His-tagged ketohexokinase-A pull-down versus empty vector in human MCF-7 breast cancer cells

Ketohexokinase (KHK) phosphorylates fructose to fructose-1-phosphate and exists as two splice isoforms, KHK-A and KHK-C, which differ in one exon. Here MCF-7 cells expressing His-tagged KHK-A, or an empty vector, were lysed and His-tagged proteins were captured on nickel-NTA beads and eluted with imidazole. No fructose was added. The comparison is meant to reveal proteins that co-purify with KHK-A.

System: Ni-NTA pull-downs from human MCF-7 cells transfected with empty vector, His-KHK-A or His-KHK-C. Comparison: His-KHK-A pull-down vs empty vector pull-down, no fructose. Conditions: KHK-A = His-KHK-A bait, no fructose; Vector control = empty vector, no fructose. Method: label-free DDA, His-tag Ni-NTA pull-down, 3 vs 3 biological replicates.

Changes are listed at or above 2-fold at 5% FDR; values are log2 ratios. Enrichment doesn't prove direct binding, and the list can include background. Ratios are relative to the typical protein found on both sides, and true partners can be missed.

Of 960 proteins compared, 1 was enriched.

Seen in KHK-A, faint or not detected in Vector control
KHK Ketohexokinase [P50053] — 3/3 replicates

Ketohexokinase itself, the tagged bait, stands out, and it was not detected in the empty-vector pull-downs. No co-purifying partner separates clearly from the background of proteins that bind the nickel beads nonspecifically.